## Inorganic pyrophosphatase (ppa), Pseudomonas putida

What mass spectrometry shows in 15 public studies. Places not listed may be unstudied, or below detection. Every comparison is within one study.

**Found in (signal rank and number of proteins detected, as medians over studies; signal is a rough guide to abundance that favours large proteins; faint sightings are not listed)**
cultured cells [no. 210 of 2000 (15 studies, middle half 150 to 250)]

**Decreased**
CRISPRi of PP_0813, PP_0814, PP_1769 vs control strain, in Pseudomonas putida KT2440 isoprenol-producing CRISPRi strains: 1.7-fold (n=3)
CRISPRi PP_0368+PP_0751+PP_0812+PP_0815 vs control strain, in Pseudomonas putida KT2440 CRISPRi strains engineered for isoprenol production: 1.6-fold (n=3)
CRISPRi PP_0368+PP_0812+PP_0813+PP_0815 vs control strain, in Pseudomonas putida KT2440 CRISPRi strains engineered for isoprenol production: 1.6-fold (n=3)
CRISPRi PP_0368+PP_0812+PP_0815+PP_2136 vs control strain, in Pseudomonas putida KT2440 CRISPRi strains engineered for isoprenol production: 1.6-fold (n=3)
CRISPRi PP_0751+PP_0815+PP_4189 vs control strain, in Pseudomonas putida KT2440 CRISPRi strains engineered for isoprenol production: 1.5-fold (n=3); this study has 3 more such comparisons

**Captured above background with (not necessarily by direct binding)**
PQQ2 probe vs native PQQ, in Pseudomonas putida KT2440 cells labeled in situ and enriched on streptavidin: 3.1-fold (n=4)